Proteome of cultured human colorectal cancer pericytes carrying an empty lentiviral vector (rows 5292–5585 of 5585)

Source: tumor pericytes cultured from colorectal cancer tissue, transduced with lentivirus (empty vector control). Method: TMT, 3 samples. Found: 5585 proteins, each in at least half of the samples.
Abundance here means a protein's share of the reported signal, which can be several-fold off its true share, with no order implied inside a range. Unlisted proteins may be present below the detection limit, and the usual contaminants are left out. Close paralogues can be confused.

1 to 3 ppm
{"gene name": "ABHD13", "protein name": "Protein ABHD13"}
{"gene name": "ACSL5", "protein name": "Long-chain-fatty-acid--CoA ligase 5"}
{"gene name": "AHCYL2", "protein name": "Adenosylhomocysteinase 3"}
{"gene name": "AK5", "protein name": "Adenylate kinase isoenzyme 5"}
{"gene name": "ALG10", "protein name": "Dol-P-Glc:Glc(2)Man(9)GlcNAc(2)-PP-Dol alpha-1,2-glucosyltransferase"}
{"gene name": "ALG13", "protein name": "UDP-N-acetylglucosamine transferase subunit ALG13"}
{"gene name": "ANAPC10", "protein name": "Anaphase-promoting complex subunit 10"}
{"gene name": "ANKRD27", "protein name": "Ankyrin repeat domain-containing protein 27"}
{"gene name": "ANKRD54", "protein name": "Ankyrin repeat domain-containing protein 54"}
{"gene name": "AOX1", "protein name": "Aldehyde oxidase"}
{"gene name": "AP4B1", "protein name": "AP-4 complex subunit beta-1"}
{"gene name": "APAF1", "protein name": "Apoptotic protease-activating factor 1"}
{"gene name": "APPL2", "protein name": "DCC-interacting protein 13-beta"}
{"gene name": "ARFRP1", "protein name": "ADP-ribosylation factor-related protein 1"}
{"gene name": "ARHGEF18", "protein name": "Rho guanine nucleotide exchange factor 18"}
{"gene name": "ARL14EP", "protein name": "ARL14 effector protein"}
{"gene name": "ARMH3", "protein name": "Armadillo-like helical domain-containing protein 3"}
{"gene name": "ARNT", "protein name": "Aryl hydrocarbon receptor nuclear translocator"}
{"gene name": "ARSA", "protein name": "Arylsulfatase A"}
{"gene name": "ATG2B", "protein name": "Autophagy-related protein 2 homolog B"}
{"gene name": "ATL1", "protein name": "Atlastin-1"}
{"gene name": "ATN1", "protein name": "Atrophin-1"}
{"gene name": "ATP11A", "protein name": "Phospholipid-transporting ATPase IH"}
{"gene name": "AUH", "protein name": "Methylglutaconyl-CoA hydratase, mitochondrial"}
{"gene name": "B3GALT6", "protein name": "Beta-1,3-galactosyltransferase 6"}
{"gene name": "BAD", "protein name": "Bcl2-associated agonist of cell death"}
{"gene name": "BAK1", "protein name": "Bcl-2 homologous antagonist/killer"}
{"gene name": "BIRC5", "protein name": "Baculoviral IAP repeat-containing protein 5"}
{"gene name": "BMP2K", "protein name": "BMP-2-inducible protein kinase"}
{"gene name": "BOD1", "protein name": "Biorientation of chromosomes in cell division protein 1"}
{"gene name": "BRAF", "protein name": "Serine/threonine-protein kinase B-raf"}
{"gene name": "BRPF1", "protein name": "Peregrin"}
{"gene name": "BTN2A1", "protein name": "Butyrophilin subfamily 2 member A1"}
{"gene name": "C1orf174", "protein name": "UPF0688 protein C1orf174"}
{"gene name": "CAPNS2", "protein name": "Calpain small subunit 2"}
{"gene name": "CARMIL1", "protein name": "F-actin-uncapping protein LRRC16A"}
{"gene name": "CCDC97", "protein name": "Coiled-coil domain-containing protein 97"}
{"gene name": "CCNC", "protein name": "Cyclin-C"}
{"gene name": "CCNY", "protein name": "Cyclin-Y"}
{"gene name": "CDK17", "protein name": "Cyclin-dependent kinase 17"}
{"gene name": "CKAP2L", "protein name": "Cytoskeleton-associated protein 2-like"}
{"gene name": "CLASRP", "protein name": "CLK4-associating serine/arginine rich protein"}
{"gene name": "CLCN6", "protein name": "H(+)/Cl(-) exchange transporter 6"}
{"gene name": "CNOT6L", "protein name": "CCR4-NOT transcription complex subunit 6-like"}
{"gene name": "COL14A1", "protein name": "Collagen alpha-1(XIV) chain"}
{"gene name": "COL18A1", "protein name": "Collagen alpha-1(XVIII) chain"}
{"gene name": "COQ5", "protein name": "2-methoxy-6-polyprenyl-1,4-benzoquinol methylase, mitochondrial"}
{"gene name": "CREG1", "protein name": "Protein CREG1"}
{"gene name": "CSNK1G3", "protein name": "Casein kinase I isoform gamma-3"}
{"gene name": "CXXC1", "protein name": "CXXC-type zinc finger protein 1"}
{"gene name": "CYBC1", "protein name": "Cytochrome b-245 chaperone 1"}
{"gene name": "DCUN1D3", "protein name": "DCN1-like protein 3"}
{"gene name": "DDX60L", "protein name": "Probable ATP-dependent RNA helicase DDX60-like"}
{"gene name": "DNAJC21", "protein name": "DnaJ homolog subfamily C member 21"}
{"gene name": "DVL1P1", "protein name": "Putative segment polarity protein dishevelled homolog DVL1P1"}
{"gene name": "DVL3", "protein name": "Segment polarity protein dishevelled homolog DVL-3"}
{"gene name": "DYNC2H1", "protein name": "Cytoplasmic dynein 2 heavy chain 1"}
{"gene name": "ELOVL5", "protein name": "Very long chain fatty acid elongase 5"}
{"gene name": "ELP5", "protein name": "Elongator complex protein 5"}
{"gene name": "ERF", "protein name": "ETS domain-containing transcription factor ERF"}
{"gene name": "ETNK1", "protein name": "Ethanolamine kinase 1"}
{"gene name": "EXD2", "protein name": "Exonuclease 3'-5' domain-containing protein 2"}
{"gene name": "EXOC6", "protein name": "Exocyst complex component 6"}
{"gene name": "EZH2", "protein name": "Histone-lysine N-methyltransferase EZH2"}
{"gene name": "FADS3", "protein name": "Fatty acid desaturase 3"}
{"gene name": "FAM111A", "protein name": "Serine protease FAM111A"}
{"gene name": "FAM133B", "protein name": "Protein FAM133B"}
{"gene name": "FAM76A", "protein name": "Protein FAM76A"}
{"gene name": "FBXL12", "protein name": "F-box/LRR-repeat protein 12"}
{"gene name": "FEM1B", "protein name": "Protein fem-1 homolog B"}
{"gene name": "FHIP1B", "protein name": "FHF complex subunit HOOK-interacting protein 1B"}
{"gene name": "FN3K", "protein name": "Fructosamine-3-kinase"}
{"gene name": "FZD6", "protein name": "Frizzled-6"}
{"gene name": "GAS6", "protein name": "Growth arrest-specific protein 6"}
{"gene name": "GBP4", "protein name": "Guanylate-binding protein 4"}
{"gene name": "GCAT", "protein name": "2-amino-3-ketobutyrate coenzyme A ligase, mitochondrial"}
{"gene name": "GCFC2", "protein name": "Intron Large complex component GCFC2"}
{"gene name": "GGA2", "protein name": "ADP-ribosylation factor-binding protein GGA2"}
{"gene name": "GNA15", "protein name": "Guanine nucleotide-binding protein subunit alpha-15"}
{"gene name": "GNAI1", "protein name": "Guanine nucleotide-binding protein G(i) subunit alpha-1"}
{"gene name": "GSPT2", "protein name": "Eukaryotic peptide chain release factor GTP-binding subunit ERF3B"}
{"gene name": "HEATR5A", "protein name": "HEAT repeat-containing protein 5A"}
{"gene name": "HEG1", "protein name": "Protein HEG homolog 1"}
{"gene name": "HJURP", "protein name": "Holliday junction recognition protein"}
{"gene name": "HPS6", "protein name": "BLOC-2 complex member HPS6"}
{"gene name": "HSD11B1", "protein name": "11-beta-hydroxysteroid dehydrogenase 1"}
{"gene name": "IGSF8", "protein name": "Immunoglobulin superfamily member 8"}
{"gene name": "IRF2", "protein name": "Interferon regulatory factor 2"}
{"gene name": "ITFG2", "protein name": "KICSTOR complex protein ITFG2"}
{"gene name": "ITPR1", "protein name": "Inositol 1,4,5-trisphosphate-gated calcium channel ITPR1"}
{"gene name": "KAT5", "protein name": "Histone acetyltransferase KAT5"}
{"gene name": "KBTBD6", "protein name": "Kelch repeat and BTB domain-containing protein 6"}
{"gene name": "KIAA1671", "protein name": "Uncharacterized protein KIAA1671"}
{"gene name": "KIF3B", "protein name": "Kinesin-like protein KIF3B"}
{"gene name": "KLC4", "protein name": "Kinesin light chain 4"}
{"gene name": "KLF16", "protein name": "Krueppel-like factor 16"}
{"gene name": "KMT2A", "protein name": "Histone-lysine N-methyltransferase 2A"}
{"gene name": "LAMA4", "protein name": "Laminin subunit alpha-4"}
{"gene name": "LAMB2", "protein name": "Laminin subunit beta-2"}
{"gene name": "LPIN1", "protein name": "Phosphatidate phosphatase LPIN1"}
{"gene name": "LRCH1", "protein name": "Leucine-rich repeat and calponin homology domain-containing protein 1"}
{"gene name": "LZTS2", "protein name": "Leucine zipper putative tumor suppressor 2"}
{"gene name": "MAFF", "protein name": "Transcription factor MafF"}
{"gene name": "MAP1LC3A", "protein name": "Microtubule-associated protein 1 light chain 3 alpha"}
{"gene name": "MAPK12", "protein name": "Mitogen-activated protein kinase 12"}
{"gene name": "MED29", "protein name": "Mediator of RNA polymerase II transcription subunit 29"}
{"gene name": "METTL8", "protein name": "tRNA N(3)-cytidine methyltransferase METTL8, mitochondrial"}
{"gene name": "MGAT4B", "protein name": "Alpha-1,3-mannosyl-glycoprotein 4-beta-N-acetylglucosaminyltransferase B"}
{"gene name": "MIF4GD", "protein name": "MIF4G domain-containing protein"}
{"gene name": "MINDY3", "protein name": "Ubiquitin carboxyl-terminal hydrolase MINDY-3"}
{"gene name": "MOCS3", "protein name": "Adenylyltransferase and sulfurtransferase MOCS3"}
{"gene name": "MRTFB", "protein name": "Myocardin-related transcription factor B"}
{"gene name": "MSL1", "protein name": "Male-specific lethal 1 homolog"}
{"gene name": "MSRB2", "protein name": "Methionine-R-sulfoxide reductase B2, mitochondrial"}
{"gene name": "MTCL2", "protein name": "Microtubule cross-linking factor 2"}
{"gene name": "MTX3", "protein name": "Metaxin-3"}
{"gene name": "MYL9", "protein name": "Myosin regulatory light polypeptide 9"}
{"gene name": "NAA16", "protein name": "N-alpha-acetyltransferase 16, NatA auxiliary subunit"}
{"gene name": "NAA80", "protein name": "N-alpha-acetyltransferase 80"}
{"gene name": "NAPRT", "protein name": "Nicotinate phosphoribosyltransferase"}
{"gene name": "NBR1", "protein name": "Next to BRCA1 gene 1 protein"}
{"gene name": "NFX1", "protein name": "Transcriptional repressor NF-X1"}
{"gene name": "NME7", "protein name": "Nucleoside diphosphate kinase homolog 7"}
{"gene name": "NOTCH1", "protein name": "Neurogenic locus notch homolog protein 1"}
{"gene name": "NPRL3", "protein name": "GATOR1 complex protein NPRL3"}
{"gene name": "NSMAF", "protein name": "Protein FAN"}
{"gene name": "OSBPL1A", "protein name": "Oxysterol-binding protein-related protein 1"}
{"gene name": "OSBPL3", "protein name": "Oxysterol-binding protein-related protein 3"}
{"gene name": "OSBPL5", "protein name": "Oxysterol-binding protein-related protein 5"}
{"gene name": "PAK1", "protein name": "Serine/threonine-protein kinase PAK 1"}
{"gene name": "PARS2", "protein name": "Probable proline--tRNA ligase, mitochondrial"}
{"gene name": "PCSK9", "protein name": "Proprotein convertase subtilisin/kexin type 9"}
{"gene name": "PGM2L1", "protein name": "Glucose 1,6-bisphosphate synthase"}
{"gene name": "PHF10", "protein name": "PHD finger protein 10"}
{"gene name": "PHF2", "protein name": "Lysine-specific demethylase PHF2"}
{"gene name": "PIBF1", "protein name": "Progesterone-induced-blocking factor 1"}
{"gene name": "PIK3R2", "protein name": "Phosphatidylinositol 3-kinase regulatory subunit beta"}
{"gene name": "PKMYT1", "protein name": "Membrane-associated tyrosine- and threonine-specific cdc2-inhibitory kinase"}
{"gene name": "PLXND1", "protein name": "Plexin-D1"}
{"gene name": "PNPLA2", "protein name": "Patatin-like phospholipase domain-containing protein 2"}
{"gene name": "POTEKP", "protein name": "Putative beta-actin-like protein 3"}
{"gene name": "POU2F1", "protein name": "POU domain, class 2, transcription factor 1"}
{"gene name": "PPHLN1", "protein name": "Periphilin-1"}
{"gene name": "PPP1R21", "protein name": "Protein phosphatase 1 regulatory subunit 21"}
{"gene name": "PPP2R2D", "protein name": "Serine/threonine-protein phosphatase 2A 55 kDa regulatory subunit B delta isoform"}
{"gene name": "PPTC7", "protein name": "Protein phosphatase PTC7 homolog"}
{"gene name": "PRDM10", "protein name": "PR domain zinc finger protein 10"}
{"gene name": "PRELID1", "protein name": "PRELI domain-containing protein 1, mitochondrial"}
{"gene name": "PRMT9", "protein name": "Protein arginine N-methyltransferase 9"}
{"gene name": "PRR12", "protein name": "Proline-rich protein 12"}
{"gene name": "PRXL2C", "protein name": "Peroxiredoxin-like 2C"}
{"gene name": "PTPRF", "protein name": "Receptor-type tyrosine-protein phosphatase F"}
{"gene name": "PTX3", "protein name": "Pentraxin-related protein PTX3"}
{"gene name": "PUS3", "protein name": "tRNA pseudouridine(38/39) synthase"}
{"gene name": "QSER1", "protein name": "Glutamine and serine-rich protein 1"}
{"gene name": "RAB33B", "protein name": "Ras-related protein Rab-33B"}
{"gene name": "RABGAP1L", "protein name": "Rab GTPase-activating protein 1-like"}
{"gene name": "RANBP10", "protein name": "Ran-binding protein 10"}
{"gene name": "RAP2A", "protein name": "Ras-related protein Rap-2a"}
{"gene name": "RERE", "protein name": "Arginine-glutamic acid dipeptide repeats protein"}
{"gene name": "RFWD3", "protein name": "E3 ubiquitin-protein ligase RFWD3"}
{"gene name": "RFX1", "protein name": "MHC class II regulatory factor RFX1"}
{"gene name": "RNF115", "protein name": "E3 ubiquitin-protein ligase RNF115"}
{"gene name": "RNF169", "protein name": "E3 ubiquitin-protein ligase RNF169"}
{"gene name": "RNPC3", "protein name": "RNA-binding region-containing protein 3"}
{"gene name": "RPAP2", "protein name": "Putative RNA polymerase II subunit B1 CTD phosphatase RPAP2"}
{"gene name": "RPUSD3", "protein name": "Mitochondrial mRNA pseudouridine synthase RPUSD3"}
{"gene name": "RXRA", "protein name": "Retinoic acid receptor RXR-alpha"}
{"gene name": "SAMD9L", "protein name": "Sterile alpha motif domain-containing protein 9-like"}
{"gene name": "SEC61A2", "protein name": "Protein transport protein Sec61 subunit alpha isoform 2"}
{"gene name": "SIK3", "protein name": "Serine/threonine-protein kinase SIK3"}
{"gene name": "SIRPA", "protein name": "Tyrosine-protein phosphatase non-receptor type substrate 1"}
{"gene name": "SKA2", "protein name": "Spindle and kinetochore-associated protein 2"}
{"gene name": "SLC25A40", "protein name": "Mitochondrial glutathione transporter SLC25A40"}
{"gene name": "SLC35G2", "protein name": "Solute carrier family 35 member G2"}
{"gene name": "SLC4A2", "protein name": "Anion exchange protein 2"}
{"gene name": "SLC5A3", "protein name": "Sodium/myo-inositol cotransporter"}
{"gene name": "SMAD1", "protein name": "Mothers against decapentaplegic homolog 1"}
{"gene name": "SMURF2", "protein name": "E3 ubiquitin-protein ligase SMURF2"}
{"gene name": "SNX24", "protein name": "Sorting nexin-24"}
{"gene name": "SNX7", "protein name": "Sorting nexin-7"}
{"gene name": "ST3GAL1", "protein name": "CMP-N-acetylneuraminate-beta-galactosamide-alpha-2,3-sialyltransferase 1"}
{"gene name": "ST6GALNAC4", "protein name": "Alpha-N-acetyl-neuraminyl-2,3-beta-galactosyl-1,3-N-acetyl-galactosaminide alpha-2,6-sialyltransferase"}
{"gene name": "STK3", "protein name": "Serine/threonine-protein kinase 3"}
{"gene name": "SUOX", "protein name": "Sulfite oxidase, mitochondrial"}
{"gene name": "SV2A", "protein name": "Synaptic vesicle glycoprotein 2A"}
{"gene name": "TACC2", "protein name": "Transforming acidic coiled-coil-containing protein 2"}
{"gene name": "TAF6L", "protein name": "TAF6-like RNA polymerase II p300/CBP-associated factor-associated factor 65 kDa subunit 6L"}
{"gene name": "TANC1", "protein name": "Protein TANC1"}
{"gene name": "TAOK2", "protein name": "Serine/threonine-protein kinase TAO2"}
{"gene name": "TARS3", "protein name": "Threonine--tRNA ligase 2, cytoplasmic"}
{"gene name": "TBC1D4", "protein name": "TBC1 domain family member 4"}
{"gene name": "TEX2", "protein name": "Testis-expressed protein 2"}
{"gene name": "TFCP2", "protein name": "Alpha-globin transcription factor CP2"}
{"gene name": "TGS1", "protein name": "Trimethylguanosine synthase"}
{"gene name": "THAP11", "protein name": "THAP domain-containing protein 11"}
{"gene name": "TMEM208", "protein name": "Transmembrane protein 208"}
{"gene name": "TNFAIP8", "protein name": "Tumor necrosis factor alpha-induced protein 8"}
{"gene name": "TNFRSF1A", "protein name": "Tumor necrosis factor receptor superfamily member 1A"}
{"gene name": "TNS2", "protein name": "Tensin-2"}
{"gene name": "TOPBP1", "protein name": "DNA topoisomerase 2-binding protein 1"}
{"gene name": "TRAF2", "protein name": "TNF receptor-associated factor 2"}
{"gene name": "TRIM3", "protein name": "Tripartite motif-containing protein 3"}
{"gene name": "TRMT61B", "protein name": "tRNA (adenine(58)-N(1))-methyltransferase, mitochondrial"}
{"gene name": "TRPC5", "protein name": "Short transient receptor potential channel 5"}
{"gene name": "TSPAN13", "protein name": "Tetraspanin-13"}
{"gene name": "TTPAL", "protein name": "Alpha-tocopherol transfer protein-like"}
{"gene name": "UBE2B", "protein name": "Ubiquitin-conjugating enzyme E2 B"}
{"gene name": "UBR2", "protein name": "E3 ubiquitin-protein ligase UBR2"}
{"gene name": "URGCP", "protein name": "Up-regulator of cell proliferation"}
{"gene name": "USP34", "protein name": "Ubiquitin carboxyl-terminal hydrolase 34"}
{"gene name": "VPS41", "protein name": "Vacuolar protein sorting-associated protein 41 homolog"}
{"gene name": "VPS72", "protein name": "Vacuolar protein sorting-associated protein 72 homolog"}
{"gene name": "WRAP53", "protein name": "Telomerase Cajal body protein 1"}
{"gene name": "XAF1", "protein name": "XIAP-associated factor 1"}
{"gene name": "ZFP36L1", "protein name": "mRNA decay activator protein ZFP36L1"}
{"gene name": "ZFYVE9", "protein name": "Zinc finger FYVE domain-containing protein 9"}
{"gene name": "ZKSCAN1", "protein name": "Zinc finger protein with KRAB and SCAN domains 1"}
{"gene name": "ZMIZ2", "protein name": "Zinc finger MIZ domain-containing protein 2"}
{"gene name": "ZMYM3", "protein name": "Zinc finger MYM-type protein 3"}
{"gene name": "ZNF22", "protein name": "Zinc finger protein 22"}
{"gene name": "ZNF280C", "protein name": "Zinc finger protein 280C"}
{"gene name": "ZNF668", "protein name": "Zinc finger protein 668"}
{"gene name": "ZWINT", "protein name": "Outer kinetochore KNL1 complex subunit ZWINT"}
{"gene name": "ZZEF1", "protein name": "Zinc finger ZZ-type and EF-hand domain-containing protein 1"}

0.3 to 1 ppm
{"gene": "ADGRG1", "name": "Adhesion G-protein coupled receptor G1"}
{"gene": "AFF4", "name": "AF4/FMR2 family member 4"}
{"gene": "ALKBH1", "name": "Nucleic acid dioxygenase ALKBH1"}
{"gene": "AMOTL2", "name": "Angiomotin-like protein 2"}
{"gene": "ANTXR1", "name": "Anthrax toxin receptor 1"}
{"gene": "AP5S1", "name": "AP-5 complex subunit sigma-1"}
{"gene": "ATP11C", "name": "Phospholipid-transporting ATPase IG"}
{"gene": "CAPN15", "name": "Calpain-15"}
{"gene": "CAPN7", "name": "Calpain-7"}
{"gene": "CDK5RAP2", "name": "CDK5 regulatory subunit-associated protein 2"}
{"gene": "CENPC", "name": "Centromere protein C"}
{"gene": "CHD3", "name": "Chromodomain-helicase-DNA-binding protein 3"}
{"gene": "CINP", "name": "Cyclin-dependent kinase 2-interacting protein"}
{"gene": "DALRD3", "name": "DALR anticodon-binding domain-containing protein 3"}
{"gene": "DENND3", "name": "DENN domain-containing protein 3"}
{"gene": "DIP2A", "name": "Disco-interacting protein 2 homolog A"}
{"gene": "DKK1", "name": "Dickkopf-related protein 1"}
{"gene": "DNAJB14", "name": "DnaJ homolog subfamily B member 14"}
{"gene": "ENTPD6", "name": "Ectonucleoside triphosphate diphosphohydrolase 6"}
{"gene": "FAT1", "name": "Protocadherin Fat 1"}
{"gene": "GSTM4", "name": "Glutathione S-transferase Mu 4"}
{"gene": "HMGXB4", "name": "HMG domain-containing protein 4"}
{"gene": "HSP90AA5P", "name": "Putative heat shock protein HSP 90-alpha A5"}
{"gene": "IFT81", "name": "Intraflagellar transport protein 81 homolog"}
{"gene": "KBTBD4", "name": "Kelch repeat and BTB domain-containing protein 4"}
{"gene": "KDM3A", "name": "Lysine-specific demethylase 3A"}
{"gene": "KIF3A", "name": "Kinesin-like protein KIF3A"}
{"gene": "KNL1", "name": "Outer kinetochore KNL1 complex subunit KNL1"}
{"gene": "LAMA5", "name": "Laminin subunit alpha-5"}
{"gene": "LARP1B", "name": "La-related protein 1B"}
{"gene": "LPIN2", "name": "Phosphatidate phosphatase LPIN2"}
{"gene": "LRCH3", "name": "DISP complex protein LRCH3"}
{"gene": "LRRC1", "name": "Leucine-rich repeat-containing protein 1"}
{"gene": "MADD", "name": "MAP kinase-activating death domain protein"}
{"gene": "MAP3K2", "name": "Mitogen-activated protein kinase kinase kinase 2"}
{"gene": "MED13", "name": "Mediator of RNA polymerase II transcription subunit 13"}
{"gene": "MIB1", "name": "E3 ubiquitin-protein ligase MIB1"}
{"gene": "MUL1", "name": "Mitochondrial ubiquitin ligase activator of NFKB 1"}
{"gene": "NAT1", "name": "Arylamine N-acetyltransferase 1"}
{"gene": "OAF", "name": "Out at first protein homolog"}
{"gene": "PALD1", "name": "Paladin"}
{"gene": "PDGFRB", "name": "Platelet-derived growth factor receptor beta"}
{"gene": "PHF14", "name": "PHD finger protein 14"}
{"gene": "PHYH", "name": "Phytanoyl-CoA dioxygenase, peroxisomal"}
{"gene": "PLEKHA4", "name": "Pleckstrin homology domain-containing family A member 4"}
{"gene": "POLE4", "name": "DNA polymerase epsilon subunit 4"}
{"gene": "POMT1", "name": "Protein O-mannosyl-transferase 1"}
{"gene": "RBM4B", "name": "RNA-binding protein 4B"}
{"gene": "RGPD1", "name": "RANBP2-like and GRIP domain-containing protein 1"}
{"gene": "RIPK2", "name": "Receptor-interacting serine/threonine-protein kinase 2"}
{"gene": "RNF123", "name": "E3 ubiquitin-protein ligase RNF123"}
{"gene": "RPAIN", "name": "RPA-interacting protein"}
{"gene": "SACS", "name": "Sacsin"}
{"gene": "SLC12A6", "name": "Solute carrier family 12 member 6"}
{"gene": "STX3", "name": "Syntaxin-3"}
{"gene": "SYDE1", "name": "Rho GTPase-activating protein SYDE1"}
{"gene": "TANK", "name": "TRAF family member-associated NF-kappa-B activator"}
{"gene": "TDP2", "name": "Tyrosyl-DNA phosphodiesterase 2"}
{"gene": "TM7SF3", "name": "Transmembrane 7 superfamily member 3"}
{"gene": "TMEM62", "name": "Transmembrane protein 62"}
{"gene": "TOX2", "name": "TOX high mobility group box family member 2"}
{"gene": "TP53BP2", "name": "Apoptosis-stimulating of p53 protein 2"}
{"gene": "TRAF6", "name": "TNF receptor-associated factor 6"}
{"gene": "UCK1", "name": "Uridine-cytidine kinase 1"}
{"gene": "UPRT", "name": "Uracil phosphoribosyltransferase homolog"}
{"gene": "WNT5A", "name": "Protein Wnt-5a"}
{"gene": "XPA", "name": "DNA repair protein complementing XP-A cells"}
{"gene": "XRCC3", "name": "DNA repair protein XRCC3"}

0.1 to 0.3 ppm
{"gene": "THTPA", "description": "Thiamine-triphosphatase"}